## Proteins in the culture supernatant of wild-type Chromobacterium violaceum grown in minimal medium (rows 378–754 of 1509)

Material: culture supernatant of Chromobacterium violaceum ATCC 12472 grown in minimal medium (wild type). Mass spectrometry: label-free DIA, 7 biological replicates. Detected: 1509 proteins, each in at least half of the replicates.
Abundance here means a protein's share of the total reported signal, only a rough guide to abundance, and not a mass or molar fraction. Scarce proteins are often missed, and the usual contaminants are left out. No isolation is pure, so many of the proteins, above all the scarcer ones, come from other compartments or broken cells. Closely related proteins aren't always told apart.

378. Aldehyde-alcohol dehydrogenase (adhE) — 180 ppm
379. Small ribosomal subunit protein uS3 (rpsC) — 180 ppm
380. Large ribosomal subunit protein uL18 (rplR) — 180 ppm
381. Chaperone protein ClpB (clpB) — 180 ppm
382. Protein RecA (recA) — 180 ppm
383. Probable glutathione S-transferase (CV_3306) — 180 ppm
384. Caudovirales tail fibre assembly protein (CV_0426) — 180 ppm
385. Adenylate kinase (adk) — 180 ppm
386. Lipoprotein (CV_1615) — 180 ppm
387. Bifunctional protein FolD (folD) — 180 ppm
388. Protein-export protein SecB (secB) — 180 ppm
389. Probable transcriptional regulatory protein CV_3123 (CV_3123) — 170 ppm
390. Probable electron transfer flavoprotein alpha subunit (CV_3817) — 170 ppm
391. Probable methyl-accepting chemotaxis protein (CV_4156) — 170 ppm
392. Probable glutamine-scyllo-inositol transaminase (CV_0750) — 170 ppm
393. Argininosuccinate lyase (argH) — 170 ppm
394. Probable stomatin/Mec-2 family protein (CV_2928) — 170 ppm
395. 3-hydroxyacyl-CoA dehydrogenase (fadB) — 170 ppm
396. Serine--tRNA ligase (serS) — 170 ppm
397. Type I-F CRISPR-associated protein Csy3 (CV_1752) — 170 ppm
398. Peptidyl-prolyl cis-trans isomerase (CV_3185) — 170 ppm
399. Probable sugar hydrolase (CV_0090) — 170 ppm
400. CNP1-like uncharacterized domain-containing protein (CV_4333) — 170 ppm
401. Acetyl-CoA C-acyltransferase (fadA) — 170 ppm
402. Gamma-glutamyl phosphate reductase (proA) — 170 ppm
403. Outer membrane protein assembly factor BamB (bamB) — 170 ppm
404. PTS system glucose-specific EIICB component (ptsG) — 170 ppm
405. Glutathione peroxidase (CV_1107) — 170 ppm
406. Large ribosomal subunit protein bL20 (rplT) — 170 ppm
407. EvpB family type VI secretion protein (CV_3978) — 170 ppm
408. Probable TonB-dependent receptor (CV_0077) — 170 ppm
409. Valine--tRNA ligase (valS) — 170 ppm
410. Thymidine phosphorylase (deoA) — 170 ppm
411. Transcription elongation factor GreA (greA) — 170 ppm
412. DUF2845 domain-containing protein (CV_3641) — 170 ppm
413. Probable phage tail protein (CV_0423) — 160 ppm
414. Large-conductance mechanosensitive channel (mscL) — 160 ppm
415. Argininosuccinate synthase (argG) — 160 ppm
416. Glutathione S-transferase family protein (gst2) — 160 ppm
417. Lipid/polyisoprenoid-binding YceI-like domain-containing protein (CV_3277) — 160 ppm
418. Sulfate adenylyltransferase subunit 1 (cysN) — 160 ppm
419. Peptidyl-prolyl cis-trans isomerase (slyD) — 160 ppm
420. GTP cyclohydrolase I (mtrA) — 160 ppm
421. LemA family protein (CV_4234) — 160 ppm
422. Penicillin-binding protein activator (CV_0653) — 160 ppm
423. YicC family protein (CV_3850) — 160 ppm
424. Glycine cleavage system H protein (gcvH) — 160 ppm
425. Outer membrane protein beta-barrel domain-containing protein (CV_0758) — 160 ppm
426. Flavoprotein NADH-dependent oxidoreductase (nemA1) — 160 ppm
427. Probable bacteriophage tail fiber protein (CV_0428) — 160 ppm
428. Small ribosomal subunit protein bS16 (rpsP) — 150 ppm
429. Formyltetrahydrofolate deformylase (purU) — 150 ppm
430. Lipase/esterase (apeE) — 150 ppm
431. Ornithine carbamoyltransferase (argF) — 150 ppm
432. Aspartate 1-decarboxylase (panD) — 150 ppm
433. Alanine dehydrogenase (ald) — 150 ppm
434. Putative NADH dehydrogenase/NAD(P)H nitroreductase CV_1813 (CV_1813) — 150 ppm
435. Probable small heat shock protein (CV_1177) — 150 ppm
436. Dihydroorotase (pyrC) — 150 ppm
437. Ribonuclease G (cafA) — 150 ppm
438. Transcriptional regulator CysB (cysB1) — 150 ppm
439. Probable multidrug efflux membrane permease (CV_0435) — 150 ppm
440. Acetolactate synthase (ilvI) — 150 ppm
441. Uncharacterized protein (CV_0454) — 150 ppm
442. Probable acyl-CoA dehydrogenase (CV_3816) — 150 ppm
443. Cytidine deaminase (cdd) — 150 ppm
444. Probable binding protein component of ABC transporter (CV_2688) — 150 ppm
445. Cytokinin riboside 5'-monophosphate phosphoribohydrolase (CV_0778) — 150 ppm
446. Large ribosomal subunit protein bL32 (rpmF) — 140 ppm
447. Probable Xaa-Pro aminopeptidase (CV_0130) — 140 ppm
448. N-acetylmuramoyl-L-alanine amidase (CV_3822) — 140 ppm
449. S-adenosylmethionine synthase (metK) — 140 ppm
450. Molybdate-binding periplasmic protein (modA) — 140 ppm
451. Phosphoserine aminotransferase (serC) — 140 ppm
452. Phosphoribosylamine--glycine ligase (purD) — 140 ppm
453. Probable hemin degrading factor (CV_3897) — 140 ppm
454. isochorismate synthase (entC) — 140 ppm
455. Probable ABC transporter ATP-binding protein (CV_1981) — 140 ppm
456. Small ribosomal subunit protein uS11 (rpsK) — 140 ppm
457. Glycerol kinase (glpK) — 140 ppm
458. Nif3-like dinuclear metal center hexameric protein (CV_4009) — 140 ppm, seen in 6 of 7
459. Peptidyl-prolyl cis-trans isomerase (CV_3791) — 140 ppm
460. Small ribosomal subunit protein uS14 (rpsN) — 140 ppm
461. Uncharacterized protein (CV_2133) — 140 ppm, seen in 4 of 7
462. Calcineurin-like phosphoesterase domain-containing protein (CV_2432) — 140 ppm
463. Probable methyl-accepting chemotaxis transducer (CV_0265) — 140 ppm
464. Probable exbB-like biopolymer transport (CV_0399) — 140 ppm
465. Peptidoglycan N-acetylmuramoylhydrolase (sltY) — 130 ppm
466. Nucleoside diphosphate kinase regulator (rnk) — 130 ppm
467. Membrane protein insertase YidC (yidC) — 130 ppm
468. Nucleotide-binding protein CV_2047 (CV_2047) — 130 ppm
469. N-acetylneuraminic acid synthase (neuB) — 130 ppm
470. Flagellar hook-associated protein 2 (CV_3876) — 130 ppm
471. DUF3313 domain-containing protein (CV_2950) — 130 ppm
472. Glutathione S-transferase (gstA) — 130 ppm
473. Probable tail fiber assembly-like protein (CV_0419) — 130 ppm
474. Alanine--tRNA ligase (alaS) — 130 ppm
475. Probable carbonic anhydrase, family 3 (CV_0875) — 130 ppm
476. phosphoenolpyruvate--protein phosphotransferase (CV_0980) — 130 ppm
477. Probable 3-oxoacyl-[acyl-carrier-protein] synthase III (CV_1096) — 130 ppm
478. Aspartate ammonia-lyase (aspA) — 130 ppm
479. Outer membrane lipoprotein-sorting protein (CV_3941) — 130 ppm
480. Chemotaxis protein CheV (cheV1) — 130 ppm
481. Molybdopterin molybdenumtransferase (moeA) — 130 ppm
482. Uncharacterized protein (CV_0140) — 130 ppm
483. Stringent starvation protein A (sspA) — 120 ppm
484. 4-hydroxy-tetrahydrodipicolinate reductase (dapB) — 120 ppm
485. GMP synthase [glutamine-hydrolyzing] (guaA) — 120 ppm
486. Large ribosomal subunit protein bL28 (rpmB) — 120 ppm
487. Putative 8-amino-7-oxononanoate synthase (CV_0995) — 120 ppm
488. Probable ABC transporter (CV_4392) — 120 ppm
489. ADP-L-glycero-D-manno-heptose-6-epimerase (hldD) — 120 ppm
490. Probable lipoprotein nlpD (CV_3681) — 120 ppm
491. phosphoenolpyruvate--protein phosphotransferase (fruB) — 120 ppm
492. Beta-hexosaminidase (nagZ) — 120 ppm
493. Cysteine desulfurase IscS (nifS) — 120 ppm
494. Pyrophosphate--fructose 6-phosphate 1-phosphotransferase (pfkA) — 120 ppm
495. Carbamoyl-phosphate synthase small chain (carA) — 120 ppm
496. Sulfite reductase hemoprotein, beta subunit (cysI) — 120 ppm
497. Shikimate dehydrogenase (NADP(+)) (aroE) — 120 ppm
498. Deoxyribose-phosphate aldolase (deoC) — 120 ppm
499. Taurine transport system substrate-binding protein (tauA) — 120 ppm
500. Thiazole synthase (thiG) — 120 ppm
501. Oxygen-dependent coproporphyrinogen-III oxidase (hemF) — 120 ppm
502. Synthetase CbsF (cbsF) — 120 ppm
503. 2-dehydro-3-deoxyphosphooctonate aldolase (kdsA) — 110 ppm
504. Probable resistance protein (CV_0372) — 110 ppm
505. Bifunctional pyrazinamidase/nicotinamidase (pncA) — 110 ppm
506. Aconitate hydratase B (acnB) — 110 ppm
507. Periplasmic serine protease (htrA) — 110 ppm
508. Probable tldD protein family (CV_2697) — 110 ppm
509. Tim44-like domain-containing protein (CV_0658) — 110 ppm
510. Protein translocase subunit SecA (secA) — 110 ppm
511. Probable outer membrane porin (CV_1646) — 110 ppm
512. Probable secreted protein EspA (CV_2580) — 110 ppm
513. Tyrosine--tRNA ligase (tyrS) — 110 ppm
514. DUF1842 domain-containing protein (CV_0868) — 110 ppm
515. Probable amino acid ABC transporter (CV_2822) — 110 ppm
516. Small ribosomal subunit protein bS6 (rpsF) — 110 ppm
517. Probable aminopeptidase (CV_0056) — 110 ppm
518. Enoyl-[acyl-carrier-protein] reductase (fabI) — 110 ppm
519. Cell shape-determining protein MreB (mreB) — 110 ppm
520. Uncharacterized protein (CV_1240) — 110 ppm
521. Signal peptidase I (lepB) — 110 ppm
522. 2,3-dihydroxybenzoate-AMP ligase (entE) — 100 ppm
523. Threonine--tRNA ligase (thrS) — 100 ppm
524. Biotin carboxyl carrier protein of acetyl-CoA carboxylase (accB) — 100 ppm
525. Isochorismatase-like domain-containing protein (CV_0540) — 100 ppm
526. Methylmalonate-semialdehyde dehydrogenase (mmsA1) — 100 ppm
527. Transcription termination factor Rho (rho) — 100 ppm
528. Uroporphyrin-III C-methyltransferase (hemX) — 100 ppm
529. Methylenetetrahydrofolate reductase (metF) — 100 ppm
530. NADH-quinone oxidoreductase subunit B 1 (nuoB1) — 100 ppm
531. Iron-sulfur cluster assembly protein CyaY (cyaY) — 100 ppm
532. Fructose-1,6-bisphosphatase class 1 (fbp) — 100 ppm
533. Phenylalanine--tRNA ligase beta subunit (pheT) — 100 ppm
534. SnoaL-like domain-containing protein (CV_2861) — 100 ppm
535. 3-methyl-2-oxobutanoate hydroxymethyltransferase (panB) — 100 ppm
536. CTP synthase (pyrG) — 99 ppm
537. Arginine biosynthesis bifunctional protein ArgJ (argJ) — 99 ppm
538. cytochrome-c oxidase (CV_1174) — 99 ppm
539. Probable hydrolase (CV_1284) — 99 ppm
540. Uridylate kinase (pyrH) — 98 ppm
541. O-succinylhomoserine sulfhydrylase (metZ) — 98 ppm
542. Probable carboxymethylenebutenolidase (CV_3204) — 98 ppm
543. Probable ABC trasporter, permease protein (CV_2686) — 97 ppm
544. Lipoprotein (vacJ) — 97 ppm
545. L-asparaginase I (ansA) — 97 ppm
546. Chemotaxis protein CheV (cheV2) — 96 ppm
547. ATP synthase subunit delta (atpH) — 96 ppm
548. ATP synthase epsilon chain (atpC) — 95 ppm
549. Adenylosuccinate synthetase 2 (purA2) — 95 ppm
550. Protein translocase subunit SecD (secD) — 94 ppm
551. Probable isovaleryl-CoA dehydrogenase (CV_1766) — 94 ppm
552. Probable acetyl-coenzyme A synthetase (CV_1758) — 94 ppm
553. Autotransporter domain-containing protein (CV_0837) — 94 ppm
554. ATP-dependent zinc metalloprotease FtsH (hflB) — 94 ppm
555. Peptidase S9 prolyl oligopeptidase catalytic domain-containing protein (CV_2303) — 94 ppm
556. LPS-assembly lipoprotein LptE (rlpB) — 94 ppm
557. Acetolactate synthase small subunit (ilvH) — 93 ppm
558. Phosphoribosylaminoimidazole-succinocarboxamide synthase (purC) — 93 ppm
559. Arginine N-succinyltransferase (astA) — 93 ppm
560. Probable cytochrome-c oxidase, subunit II (CV_1173) — 92 ppm
561. Probable dehydrogenase (CV_4127) — 92 ppm
562. Probable phage tail protein (CV_0420) — 92 ppm
563. nitrate reductase (quinone) (narG) — 92 ppm
564. Leucine/isoleucine/valine transport system ATP-binding protein (livG) — 91 ppm
565. Fructose-1,6-bisphosphate aldolase (agaY) — 90 ppm
566. 2-isopropylmalate synthase (leuA) — 90 ppm
567. Solute-binding protein family 3/N-terminal domain-containing protein (CV_0384) — 90 ppm
568. Cytochrome b (petB) — 90 ppm, seen in 6 of 7
569. Probable phospholipase protein (CV_1234) — 89 ppm
570. Succinate dehydrogenase iron-sulfur subunit (sdhB) — 89 ppm
571. Transcriptional regulator (cbl) — 89 ppm
572. Energy-dependent translational throttle protein EttA (ettA) — 89 ppm
573. MFS transporter (CV_1999) — 88 ppm
574. DUF945 domain-containing protein (CV_3398) — 88 ppm
575. Peptidoglycan N-acetylmuramoylhydrolase (mltB) — 88 ppm
576. Probable cytochrome c5 (CV_4069) — 88 ppm
577. Mor transcription activator domain-containing protein (CV_0355) — 88 ppm
578. Ribose-5-phosphate isomerase A (rpiA) — 88 ppm
579. Probable dipeptidyl anminopeptidase (CV_1270) — 88 ppm
580. Small ribosomal subunit protein uS10 (rpsJ) — 87 ppm
581. Biotin carboxylase (accC) — 87 ppm
582. Nucleoid-associated protein CV_1611 (CV_1611) — 87 ppm
583. Probable methyl-accepting chemotaxis protein (CV_1080) — 87 ppm
584. 33 kDa chaperonin (hslO) — 87 ppm
585. Phosphoglucosamine mutase (glmM) — 86 ppm
586. Bifunctional protein GlmU (glmU) — 86 ppm
587. Probable peptidase (CV_0315) — 85 ppm
588. Probable Rhs-family protein (CV_1431) — 85 ppm
589. Putrescine-binding periplasmic protein (potF3) — 85 ppm
590. Probable nucleotide sugar dehydratase (CV_4035) — 84 ppm
591. Protein translocase subunit SecE (secE) — 84 ppm
592. Acyl-CoA dehydrogenase (caiA) — 84 ppm
593. Putative 8-amino-7-oxononanoate synthase (CV_1451) — 83 ppm
594. Acetyl-coenzyme A synthetase (acsA) — 83 ppm
595. 2,3,4,5-tetrahydropyridine-2,6-dicarboxylate N-succinyltransferase (dapD) — 82 ppm
596. Aconitate hydratase (acnA1) — 82 ppm
597. Nitrogen regulatory protein P-II-1 (glnB) — 82 ppm
598. 3-deoxy-D-manno-octulosonate 8-phosphate phosphatase KdsC (CV_3328) — 81 ppm
599. dCTP deaminase (dcd) — 81 ppm
600. Pyridoxine 5'-phosphate synthase (pdxJ) — 80 ppm
601. Probable nitrilase (CV_2097) — 80 ppm
602. Probable ribonuclease II (CV_0092) — 80 ppm
603. Probable transcriptional regulator, TetR family (CV_2384) — 78 ppm
604. Small ribosomal subunit protein uS17 (rpsQ) — 78 ppm
605. Type VI secretion system-associated protein (CV_3983) — 78 ppm
606. Spore coat polysaccharide biosynthesis protein C (spsC) — 78 ppm
607. Type VI secretion system contractile sheath small subunit (CV_3979) — 78 ppm
608. Probable two-component response regulator (CV_3138) — 77 ppm
609. UDPglucose 6-dehydrogenase (udg) — 77 ppm
610. nicotinate-nucleotide diphosphorylase (carboxylating) (nadC) — 77 ppm
611. Transcription termination/antitermination protein NusA (nusA) — 77 ppm
612. Type VI secretion system membrane subunit TssM (CV_3980) — 77 ppm
613. Sulfate adenylyltransferase subunit 2 (cysD) — 76 ppm
614. CDP-diacylglycerol pyrophosphatase (cdh) — 76 ppm
615. Lysine--tRNA ligase (lysS) — 76 ppm
616. 3-phosphoshikimate 1-carboxyvinyltransferase (aroA) — 76 ppm
617. Arginine N-succinyltransferase (aruF) — 76 ppm
618. Type II secretion system core protein G (hofG) — 76 ppm
619. Probable ATP-binding component of ABC transporter (dppD) — 75 ppm
620. Probable peptidyl-prolyl cis-trans isomerase (CV_2553) — 75 ppm
621. Proline--tRNA ligase (proS) — 75 ppm
622. Aminoacyl-histidine dipeptidase (pepD) — 74 ppm
623. Chaperone SurA (surA) — 74 ppm
624. Thiol:disulfide interchange protein (dsbC) — 74 ppm
625. SH3 domain-containing protein (CV_1128) — 74 ppm
626. Succinylglutamate desuccinylase (CV_0858) — 73 ppm
627. DUF5610 domain-containing protein (CV_1784) — 73 ppm
628. Protein GrpE (grpE) — 73 ppm
629. Probable glutamate-cysteine ligase (CV_4276) — 73 ppm
630. Large ribosomal subunit protein bL33 (rpmG) — 73 ppm
631. Phosphoheptose isomerase (gmhA) — 73 ppm
632. Adhesin domain-containing protein (CV_3773) — 72 ppm
633. Universal stress protein (CV_4300) — 72 ppm
634. Probable ABC transporter, ATP-binding/permease fusion (CV_0307) — 71 ppm
635. Adenine phosphoribosyltransferase (apt) — 71 ppm
636. tryptophan--tRNA ligase (trpS1) — 71 ppm
637. Anthranilate phosphoribosyltransferase (trpD) — 71 ppm
638. Phenylalanine--tRNA ligase alpha subunit (pheS) — 71 ppm
639. UDP-N-acetyl-D-mannosaminuronic acid dehydrogenase (wecC) — 71 ppm
640. DNA polymerase III subunit alpha (dnaE) — 71 ppm
641. Biopolymer transport protein (exbB1) — 71 ppm
642. NADH-quinone oxidoreductase subunit C (nuoC) — 70 ppm
643. NlpC/P60 domain-containing protein (CV_2966) — 70 ppm
644. Leucine--tRNA ligase (leuS) — 70 ppm
645. Phosphoribosylformylglycinamidine cyclo-ligase (purM) — 70 ppm
646. Sel1 repeat family protein (CV_2563) — 70 ppm
647. DNA topoisomerase 1 (topA) — 70 ppm
648. DUF3304 domain-containing protein (CV_0013) — 70 ppm
649. Type IV / VI secretion system DotU domain-containing protein (CV_3984) — 69 ppm
650. Cystathionine gamma-synthase (metB) — 69 ppm
651. Organic hydroperoxide resistance protein (ohr2) — 69 ppm
652. Small ribosomal subunit protein bS18 (rpsR) — 68 ppm
653. Large ribosomal subunit protein bL31 (rpmE) — 67 ppm
654. Glutamine--fructose-6-phosphate aminotransferase [isomerizing] (glmS) — 67 ppm
655. Protein-export membrane protein SecG (secG) — 67 ppm
656. Thiol:disulfide interchange protein DsbD (dsbD) — 67 ppm
657. Amidophosphoribosyltransferase (purF) — 66 ppm
658. Carboxy-terminal processing protease (prc) — 66 ppm
659. Ribosome maturation factor RimP (rimP) — 66 ppm
660. 3-oxoacyl-(Acyl-carrier protein) reductase (fabG2) — 66 ppm
661. Dipeptide transport system permease protein (dppB) — 66 ppm
662. Enoyl-CoA hydratase (paaG) — 66 ppm
663. Probable outer membrane receptor protein (CV_0494) — 66 ppm
664. Bifunctional chorismate mutase/prephenate dehydratase (pheA) — 66 ppm
665. Probable peroxiredoxin/glutaredoxin family protein (CV_2036) — 65 ppm
666. Probable two-component response regulator (CV_3843) — 65 ppm
667. Imidazoleglycerol-phosphate dehydratase (hisB) — 65 ppm
668. Probable phage-related protein (CV_1315) — 65 ppm
669. Probable tldD protein family (CV_2098) — 65 ppm
670. Thioredoxin domain-containing protein (CV_0608) — 65 ppm
671. Uracil phosphoribosyltransferase (upp) — 65 ppm
672. Probable pyocin R2_PP, tail fiber protein (CV_2114) — 64 ppm
673. Dipeptide transport system ATP-binding protein (dppF) — 64 ppm
674. Small ribosomal subunit protein uS8 (rpsH) — 64 ppm
675. Probable signal peptide protein (CV_2932) — 64 ppm
676. DUF2844 domain-containing protein (CV_3076) — 64 ppm
677. Apolipoprotein N-acyltransferase (lnt) — 63 ppm
678. dTTP/UTP pyrophosphatase (CV_0124) — 63 ppm
679. Thioredoxin peroxidase (bcp) — 63 ppm
680. 1-(5-phosphoribosyl)-5-[(5-phosphoribosylamino)methylideneamino] imidazole-4-carboxamide isomerase (hisA) — 63 ppm
681. Cbb3-type cytochrome c oxidase subunit (CV_1171) — 63 ppm
682. Probable peptide-aspartate b-dioxygenase (CV_0836) — 63 ppm
683. Protein MgtC (CV_3477) — 63 ppm
684. Probable type II secretion system protein (CV_3814) — 63 ppm
685. Protodeoxyviolaceinate monooxygenase (vioD) — 62 ppm
686. Homoserine dehydrogenase (metL) — 62 ppm
687. Ancillary SecYEG translocon subunit (CV_3536) — 61 ppm
688. Aspartyl/glutamyl-tRNA(Asn/Gln) amidotransferase subunit B (gatB) — 61 ppm
689. Homoserine kinase (thrB) — 61 ppm
690. Flagellar basal-body rod protein FlgC (flgC2) — 61 ppm, seen in 5 of 7
691. Chorismate synthase (aroC) — 61 ppm
692. Probable chitinase A (CV_2935) — 61 ppm
693. Glycosyltransferase 2-like domain-containing protein (CV_3880) — 60 ppm
694. Bacterioferritin (bfr) — 60 ppm
695. Succinate-semialdehyde dehydrogenase (gabD) — 60 ppm
696. Succinate dehydrogenase cytochrome b556 subunit (sdhC) — 60 ppm
697. Chemotaxis regulator protein CheY (cheY3) — 60 ppm
698. Probable site-specific DNA-methyltransferase, cytosine-specific (CV_0006) — 59 ppm
699. Acetyl-coenzyme A carboxylase carboxyl transferase subunit beta (accD) — 59 ppm
700. Probable aldehyde dehydrogenase (CV_1222) — 59 ppm
701. DUF2322 domain-containing protein (CV_3634) — 59 ppm
702. 50S ribosomal subunit assembly factor BipA (typA) — 59 ppm
703. 3-hydroxybutyrate dehydrogenase (bdhA) — 59 ppm
704. Small ribosomal subunit protein uS12 (rpsL) — 59 ppm
705. VioE domain-containing protein (CV_3270) — 59 ppm
706. Ribonuclease E (rne) — 59 ppm
707. Probable ABC transporter, permease protein (CV_2687) — 59 ppm
708. Uncharacterized protein (CV_1311) — 59 ppm
709. D-alanine--D-alanine ligase B (ddlB) — 58 ppm
710. Probable ABC transporter ATP-binding protein (CV_3577) — 58 ppm
711. Phosphoserine phosphatase (CV_3613) — 58 ppm
712. Aspartate-semialdehyde dehydrogenase (usg) — 58 ppm
713. Iron-binding protein IscA (CV_1092) — 58 ppm
714. Periplasmic/secreted protein (CV_3305) — 58 ppm
715. AAA+ ATPase domain-containing protein (CV_2373) — 57 ppm
716. Probable aminotransferase (CV_4034) — 57 ppm
717. Glutamate synthase, small subunit (gltD) — 57 ppm
718. L-threonine dehydratase (ilvA) — 57 ppm
719. OsmC family protein (CV_2756) — 56 ppm
720. DUF2235 domain-containing protein (CV_3990) — 56 ppm
721. Probable transcriptional regulatory, LuxR family (CV_2961) — 56 ppm
722. Leucine/isoleucine/valine transport system ATP-binding protein (livF) — 56 ppm
723. Flavoprotein NADH-dependent oxidoreductase (nemA2) — 55 ppm
724. HTH-type transcriptional regulator (CV_3659) — 55 ppm
725. Phosphoenolpyruvate carboxylase (ppc) — 55 ppm
726. Probable nitrogen assimilation regulatory protein NtrX (CV_4259) — 55 ppm
727. Bifunctional purine biosynthesis protein PurH (purH) — 55 ppm
728. Threonine synthase (thrC) — 55 ppm
729. Probable transcriptional accessory protein (CV_1537) — 55 ppm
730. DUF4115 domain-containing protein (CV_3539) — 55 ppm
731. Outer membrane protein assembly factor BamE (omlA) — 54 ppm
732. Protein porphyrin biosynthesis (hemY) — 54 ppm
733. Precorrin-3B C17-methyltransferase (cbiJ) — 54 ppm
734. 3-hydroxyisobutyrate dehydrogenase (mmsB) — 53 ppm
735. Agmatinase (speB) — 53 ppm
736. Chaperone protein HscA homolog (hscA) — 53 ppm
737. Cysteine synthase (cysM) — 53 ppm
738. Probable hemagglutinin (CV_2872) — 53 ppm
739. Histidine--tRNA ligase (hisS) — 53 ppm
740. NADH-quinone oxidoreductase subunit J (nuoJ) — 53 ppm
741. Lipopolysaccharide export system protein LptA (lptA) — 52 ppm
742. Peptidase M61 (CV_1175) — 52 ppm
743. SPOR domain-containing protein (CV_3999) — 52 ppm
744. 3,4-dihydroxy-2-butanone 4-phosphate synthase (ribAB) — 52 ppm
745. Molybdopterin biosynthesis Mog protein (mog) — 52 ppm
746. UDP-N-acetylglucosamine 1-carboxyvinyltransferase (murA) — 52 ppm
747. Protein HflC (hflC) — 52 ppm
748. Cell division protein FtsZ (ftsZ) — 52 ppm
749. Iron-sulfur cluster carrier protein (mrp) — 51 ppm
750. Uncharacterized protein (CV_2403) — 51 ppm, seen in 4 of 7
751. Probable zinc metalloprotease (CV_0524) — 51 ppm
752. Protein HflK (CV_3531) — 51 ppm
753. phospholipase C (CV_4286) — 51 ppm
754. Probable two-component response regulator (CV_3107) — 51 ppm